**RIQ2, Transmembrane protein, putative (DUF1118), Arabidopsis thaliana**

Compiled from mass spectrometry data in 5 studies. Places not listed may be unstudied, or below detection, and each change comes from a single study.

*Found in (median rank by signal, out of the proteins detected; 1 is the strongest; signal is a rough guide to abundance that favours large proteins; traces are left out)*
• seed	rank 3300 of 7800 (1 study)

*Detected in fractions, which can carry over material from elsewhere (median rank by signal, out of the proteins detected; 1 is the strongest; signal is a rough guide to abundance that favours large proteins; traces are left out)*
• leaf, thylakoid membranes	rank 230 of 2000 (1 study)

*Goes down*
• lincomycin vs untreated, in Col-0 — 6-day-old Arabidopsis thaliana Col-0 seedlings — quantified only in Col-0 control (n=3)
• lincomycin vs untreated, in gun1-102 mutant — 6-day-old Arabidopsis thaliana gun1-102 mutant seedlings — quantified only in gun1 control (n=3)
• proUBQ10::sfGFP-MfnG (OMY-producing) vs wild type — shoots of 14-day-old Arabidopsis thaliana seedlings grown on MS Gelzan plates — 1.6x (n=3)

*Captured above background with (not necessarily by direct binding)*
• YFP-RH3 pull-down vs untransformed control, Pst DC3000 (HopZ1a) inoculated — anti-GFP pull-downs from leaves of adult Arabidopsis thaliana plants inoculated with Pseudomonas syringae pv. tomato DC3000 (HopZ1a) — 4.1x (n=3)